**Danio rerio serpinb1l3 – Serpin B6**

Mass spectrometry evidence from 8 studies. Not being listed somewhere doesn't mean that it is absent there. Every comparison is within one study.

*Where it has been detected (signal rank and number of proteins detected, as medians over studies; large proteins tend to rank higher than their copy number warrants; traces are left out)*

- gastrointestinal tract: rank 19 of 1700 (1 study)
- PAC2 cells: rank 950 of 6400 (1 study)
- ventricle: rank 880 of 5000 (1 study)
- atrium: rank 920 of 5300 (1 study)
- sperm: rank 1000 of 4700 (1 study)
- larval trunk: rank 1500 of 5700 (1 study)
- embryo: rank 1600 of 5700 (2 studies, 1300 to 1900)

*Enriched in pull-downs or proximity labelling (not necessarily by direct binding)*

- AHA-labeled (4 mM, 48 h) vs unlabeled control, in BONCAT (DBCO-agarose click) pull-downs from whole zebrafish larvae: 5× (n=3)